Title: GPI inositol-deacylase (BST1), Saccharomyces cerevisiae [P43571]

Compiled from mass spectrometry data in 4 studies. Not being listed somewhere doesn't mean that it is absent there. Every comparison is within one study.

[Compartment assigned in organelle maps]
- endoplasmic reticulum: yeast cells

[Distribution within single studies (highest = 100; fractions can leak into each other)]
- fractions of cultured cells: ER membranes, Rtn1 immunoisolation 100, carbonate-washed membranes 26, crude membranes 11, whole 5

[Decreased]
- Zeocin vs untreated, in wild-type cells [chromatin fraction of alpha-factor G1-arrested Saccharomyces cerevisiae cells]: 1.4x (n=3)

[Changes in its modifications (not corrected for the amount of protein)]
- S8 phosphorylation (P43571): rapamycin for 1 h vs untreated, in npr1 deletion cells [Saccharomyces cerevisiae cells grown in synthetic dextrose complete medium]: 1.6x higher (n=3)